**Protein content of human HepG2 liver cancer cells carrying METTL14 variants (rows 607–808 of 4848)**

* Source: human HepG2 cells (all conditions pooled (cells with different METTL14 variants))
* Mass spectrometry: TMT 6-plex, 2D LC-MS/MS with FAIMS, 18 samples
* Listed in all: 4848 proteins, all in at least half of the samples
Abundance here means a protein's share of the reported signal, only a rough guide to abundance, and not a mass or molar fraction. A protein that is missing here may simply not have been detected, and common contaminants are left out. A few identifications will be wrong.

rank,gene,name,share (%)
607,LSS,Lanosterol synthase,0.026
608,ENOPH1,Enolase-phosphatase E1,0.026
609,EIF3G,Eukaryotic translation initiation factor 3 subunit G,0.026
610,BOLA2,BolA-like protein 2,0.026
611,ANXA7,Annexin A7,0.026
612,GALM,Galactose mutarotase,0.026
613,ADH6,Alcohol dehydrogenase 6,0.026
614,SDHA,"Succinate dehydrogenase [ubiquinone] flavoprotein subunit, mitochondrial",0.026
615,SART3,"Spliceosome associated factor 3, U4/U6 recycling protein",0.026
616,PSMD12,26S proteasome non-ATPase regulatory subunit 12,0.026
617,CLUH,Clustered mitochondria protein homolog,0.026
618,PCBD1,Pterin-4-alpha-carbinolamine dehydratase,0.026
619,IDE,Insulin-degrading enzyme,0.026
620,DTYMK,Thymidylate kinase,0.026
621,PGRMC2,Membrane-associated progesterone receptor component 2,0.026
622,H1-4/H1-3,Histone H1.4,0.026
623,PTMA,Prothymosin alpha,0.025
624,ARMT1,Damage-control phosphatase ARMT1,0.025
625,ACSL5,Long-chain-fatty-acid--CoA ligase 5,0.025
626,EIF3D,Eukaryotic translation initiation factor 3 subunit D,0.025
627,MAP4,Microtubule-associated protein 4,0.025
628,RPL31,Large ribosomal subunit protein eL31,0.025
629,EEF1D,Elongation factor 1-delta,0.025
630,CMPK1,UMP-CMP kinase,0.025
631,ERP44,Endoplasmic reticulum resident protein 44,0.025
632,FTCD,Formimidoyltransferase-cyclodeaminase,0.025
633,PGM2,Phosphopentomutase,0.025
634,ATP1B1,Sodium/potassium-transporting ATPase subunit beta-1,0.025
635,SNRPN/SNRPB,Small nuclear ribonucleoprotein-associated protein N,0.025
636,MYDGF,Myeloid-derived growth factor,0.025
637,EPB41L2,Band 4.1-like protein 2,0.025
638,GSN,Gelsolin,0.025
639,YWHAH,14-3-3 protein eta,0.025
640,RPL35,Large ribosomal subunit protein uL29,0.024
641,ARPC2,Actin-related protein 2/3 complex subunit 2,0.024
642,SNX6,Sorting nexin-6,0.024
643,RPL12,Large ribosomal subunit protein uL11,0.024
644,ATP6V1A,V-type proton ATPase catalytic subunit A,0.024
645,NAMPT,Nicotinamide phosphoribosyltransferase,0.024
646,SCFD1,Sec1 family domain-containing protein 1,0.024
647,DDX46,Probable ATP-dependent RNA helicase DDX46,0.024
648,ITIH2,Inter-alpha-trypsin inhibitor heavy chain H2,0.024
649,RPL28,Large ribosomal subunit protein eL28,0.024
650,TM9SF4,Transmembrane 9 superfamily member 4,0.024
651,FDFT1,Squalene synthase,0.024
652,IPO9,Importin-9,0.024
653,DYNLL1,"Dynein light chain 1, cytoplasmic",0.024
654,LARS1,"Leucine--tRNA ligase, cytoplasmic",0.024
655,RAC1/RAC2/RAC3,Ras-related C3 botulinum toxin substrate 1,0.024
656,ALDH1L1,Cytosolic 10-formyltetrahydrofolate dehydrogenase,0.024
657,DCTN2,Dynactin subunit 2,0.024
658,ACSF2,"Medium-chain acyl-CoA ligase ACSF2, mitochondrial",0.024
659,DLAT,"Dihydrolipoyllysine-residue acetyltransferase component of pyruvate dehydrogenase complex, mitochondrial",0.024
660,GGH,Gamma-glutamyl hydrolase,0.024
661,LETM1,Mitochondrial proton/calcium exchanger protein,0.024
662,SEC23IP,SEC23-interacting protein,0.024
663,GALK1,Galactokinase,0.024
664,ATP5PO,"ATP synthase peripheral stalk subunit OSCP, mitochondrial",0.024
665,ABCE1,ATP-binding cassette sub-family E member 1,0.024
666,ACTR2,Actin-related protein 2,0.023
667,PPP1R7,Protein phosphatase 1 regulatory subunit 7,0.023
668,UBE2V1,Ubiquitin-conjugating enzyme E2 variant 1,0.023
669,PSMB5,Proteasome subunit beta type-5,0.023
670,PCBP2,Poly(rC)-binding protein 2,0.023
671,PLOD1,"Procollagen-lysine,2-oxoglutarate 5-dioxygenase 1",0.023
672,MAT1A,S-adenosylmethionine synthase isoform type-1,0.023
673,AIFM1,"Apoptosis-inducing factor 1, mitochondrial",0.023
674,RPL18A,Large ribosomal subunit protein eL20,0.023
675,H2BC14/H2BC15/H2BC9/…,Histone H2B type 1-M,0.023
676,ERAP1,Endoplasmic reticulum aminopeptidase 1,0.023
677,PSMB6,Proteasome subunit beta type-6,0.023
678,PEG3,Paternally-expressed gene 3 protein,0.023
679,DNAJB1,DnaJ homolog subfamily B member 1,0.023
680,ASS1,Argininosuccinate synthase,0.023
681,EIF6,Eukaryotic translation initiation factor 6,0.023
682,AK4,"Adenylate kinase 4, mitochondrial",0.023
683,TWF2,Twinfilin-2,0.023
684,RPL27,Large ribosomal subunit protein eL27,0.023
685,PREP,Prolyl endopeptidase,0.023
686,HM13,Signal peptide peptidase,0.023
687,TPP2,Tripeptidyl-peptidase 2,0.023
688,TUBB3,Tubulin beta-3 chain,0.022
689,THOP1,Thimet oligopeptidase,0.022
690,DDT/DDTL,D-dopachrome decarboxylase,0.022
691,TXNRD1,"Thioredoxin reductase 1, cytoplasmic",0.022
692,SLC25A3,Solute carrier family 25 member 3,0.022
693,UPF1,Regulator of nonsense transcripts 1,0.022
694,NEDD8,Ubiquitin-like protein NEDD8,0.022
695,EPS8L2,Epidermal growth factor receptor kinase substrate 8-like protein 2,0.022
696,ELOB,Elongin-B,0.022
697,RPL8,Large ribosomal subunit protein uL2,0.022
698,SUGT1,Protein SGT1 homolog,0.022
699,EIF3E,Eukaryotic translation initiation factor 3 subunit E,0.022
700,VPS29,Vacuolar protein sorting-associated protein 29,0.022
701,DCTN1,Dynactin subunit 1,0.022
702,P3H1,Prolyl 3-hydroxylase 1,0.022
703,DDX42,ATP-dependent RNA helicase DDX42,0.022
704,VTA1,Vacuolar protein sorting-associated protein VTA1 homolog,0.022
705,RPS5,Small ribosomal subunit protein uS7,0.022
706,PAK2,Serine/threonine-protein kinase PAK 2,0.022
707,SUCLG1,"Succinate--CoA ligase [ADP/GDP-forming] subunit alpha, mitochondrial",0.022
708,PSME3,Proteasome activator complex subunit 3,0.022
709,ACSL1,Long-chain-fatty-acid--CoA ligase 1,0.022
710,MYO1B,Unconventional myosin-Ib,0.022
711,IVD,"Isovaleryl-CoA dehydrogenase, mitochondrial",0.022
712,RPL22,Large ribosomal subunit protein eL22,0.022
713,TMT1A,Thiol S-methyltransferase TMT1A,0.022
714,QDPR,Dihydropteridine reductase,0.022
715,ACO1,Cytoplasmic aconitate hydratase,0.022
716,GALE,UDP-glucose 4-epimerase,0.021
717,PSMD10,26S proteasome non-ATPase regulatory subunit 10,0.021
718,PSMB4,Proteasome subunit beta type-4,0.021
719,ANXA11,Annexin A11,0.021
720,GMPR2,GMP reductase 2,0.021
721,SERPINB1,Leukocyte elastase inhibitor,0.021
722,S100A1,Protein S100-A1,0.021
723,CSDE1,Cold shock domain-containing protein E1,0.021
724,CXADR,Coxsackievirus and adenovirus receptor,0.021
725,PNPO,Pyridoxine-5'-phosphate oxidase,0.021
726,QNG1,Queuosine 5'-phosphate N-glycosylase/hydrolase,0.021
727,RPS23,Small ribosomal subunit protein uS12,0.021
728,OAT,"Ornithine aminotransferase, mitochondrial",0.021
729,SEC13,Protein SEC13 homolog,0.021
730,ISYNA1,Inositol-3-phosphate synthase 1,0.021
731,NUDT5,ADP-sugar pyrophosphatase,0.021
732,ATP1B3,Sodium/potassium-transporting ATPase subunit beta-3,0.021
733,DDX5,Probable ATP-dependent RNA helicase DDX5,0.021
734,HNRNPR,Heterogeneous nuclear ribonucleoprotein R,0.021
735,EIF4B,Eukaryotic translation initiation factor 4B,0.021
736,SARDH,"Sarcosine dehydrogenase, mitochondrial",0.021
737,RANGAP1,Ran GTPase-activating protein 1,0.021
738,H4C1,Histone H4,0.021
739,CD59,CD59 glycoprotein,0.021
740,GCLC,Glutamate--cysteine ligase catalytic subunit,0.021
741,HUWE1,E3 ubiquitin-protein ligase HUWE1,0.021
742,MAPK3,Mitogen-activated protein kinase 3,0.021
743,THRAP3,Thyroid hormone receptor-associated protein 3,0.021
744,AP2A1,AP-2 complex subunit alpha-1,0.02
745,HADH,"Hydroxyacyl-coenzyme A dehydrogenase, mitochondrial",0.02
746,DNM1L,Dynamin-1-like protein,0.02
747,FUS,RNA-binding protein FUS,0.02
748,NIPSNAP1,Protein NipSnap homolog 1,0.02
749,IGF2BP3,Insulin-like growth factor 2 mRNA-binding protein 3,0.02
750,PSMB2,Proteasome subunit beta type-2,0.02
751,PSMA2,Proteasome subunit alpha type-2,0.02
752,ADSL,Adenylosuccinate lyase,0.02
753,DIAPH1,Protein diaphanous homolog 1,0.02
754,H3C15/H3-4/H3C1/…,Histone H3.2,0.02
755,TPM1,Tropomyosin alpha-1 chain,0.02
756,GRPEL1,"GrpE protein homolog 1, mitochondrial",0.02
757,PACSIN2,Protein kinase C and casein kinase substrate in neurons protein 2,0.02
758,PLOD2,"Procollagen-lysine,2-oxoglutarate 5-dioxygenase 2",0.02
759,DNAJA1,DnaJ homolog subfamily A member 1,0.02
760,PDZK1/PDZK1P1,Na(+)/H(+) exchange regulatory cofactor NHE-RF3,0.02
761,ROCK2,Rho-associated protein kinase 2,0.02
762,NDUFAB1,"Acyl carrier protein, mitochondrial",0.02
763,CNBP,CCHC-type zinc finger nucleic acid binding protein,0.02
764,ILF2,Interleukin enhancer-binding factor 2,0.02
765,RPL15,Large ribosomal subunit protein eL15,0.02
766,SSRP1,FACT complex subunit SSRP1,0.02
767,SNRPD3,Small nuclear ribonucleoprotein Sm D3,0.02
768,PSMD4,26S proteasome non-ATPase regulatory subunit 4,0.02
769,ITGB1,Integrin beta-1,0.02
770,DPP4,Dipeptidyl peptidase 4,0.02
771,ATP6V1B2,"V-type proton ATPase subunit B, brain isoform",0.019
772,ALDH9A1,4-trimethylaminobutyraldehyde dehydrogenase,0.019
773,PPID,Peptidyl-prolyl cis-trans isomerase D,0.019
774,CORO1C,Coronin-1C,0.019
775,ARPC4,Actin-related protein 2/3 complex subunit 4,0.019
776,WDR12,Ribosome biogenesis protein WDR12,0.019
777,TXNL1,Thioredoxin-like protein 1,0.019
778,RPS26/RPS26P11,Small ribosomal subunit protein eS26,0.019
779,CNN3,Calponin-3,0.019
780,NUCB1,Nucleobindin-1,0.019
781,NPC2,NPC intracellular cholesterol transporter 2,0.019
782,EIF2S3/EIF2S3B,Eukaryotic translation initiation factor 2 subunit 3,0.019
783,UBR4,E3 ubiquitin-protein ligase UBR4,0.019
784,PRKAR2A,cAMP-dependent protein kinase type II-alpha regulatory subunit,0.019
785,SRP68,Signal recognition particle subunit SRP68,0.019
786,EIF4A3,Eukaryotic initiation factor 4A-III,0.019
787,RCN2,Reticulocalbin-2,0.019
788,ANXA3,Annexin A3,0.019
789,DHCR24,Delta(24)-sterol reductase,0.019
790,EIF4H,Eukaryotic translation initiation factor 4H,0.019
791,NEU1,Sialidase-1,0.019
792,PGLS,6-phosphogluconolactonase,0.019
793,SF3A3,Splicing factor 3A subunit 3,0.019
794,WARS1,"Tryptophan--tRNA ligase, cytoplasmic",0.019
795,COPS4,COP9 signalosome complex subunit 4,0.019
796,TM9SF2,Transmembrane 9 superfamily member 2,0.019
797,RAB14,Ras-related protein Rab-14,0.019
798,AFDN,Afadin,0.019
799,FUBP1,Far upstream element-binding protein 1,0.019
800,PRPF6,Pre-mRNA-processing factor 6,0.019
801,PEG10,Retrotransposon-derived protein PEG10,0.018
802,DNAJC7,DnaJ homolog subfamily C member 7,0.018
803,CTNNA1,Catenin alpha-1,0.018
804,PPP2R5D,Serine/threonine-protein phosphatase 2A 56 kDa regulatory subunit delta isoform,0.018
805,MARCKSL1,MARCKS-related protein,0.018
806,LAMB1,Laminin subunit beta-1,0.018
807,SH3GL1,Endophilin-A2,0.018
808,RPL26/RPL26L1,Large ribosomal subunit protein uL24,0.018